MYL9 (Myosin light chain 9) in Canis lupus

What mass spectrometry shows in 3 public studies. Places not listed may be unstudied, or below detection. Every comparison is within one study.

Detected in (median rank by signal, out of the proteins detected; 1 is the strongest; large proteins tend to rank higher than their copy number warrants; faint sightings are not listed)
endothelial colony-forming cells — no. 140 of 7200 (1 study)
mammary tumor — no. 340 of 2000 (1 study)

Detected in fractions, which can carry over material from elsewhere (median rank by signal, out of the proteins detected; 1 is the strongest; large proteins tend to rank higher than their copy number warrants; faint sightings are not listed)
jejunum, mucus — no. 150 of 3500 (1 study)
distal colon, mucus — no. 160 of 3600 (1 study)
proximal colon, mucus — no. 160 of 3200 (1 study)
duodenum, mucus — no. 170 of 3300 (1 study)
ileum, mucus — no. 160 of 3100 (1 study)
cecum, mucus — no. 170 of 2700 (1 study)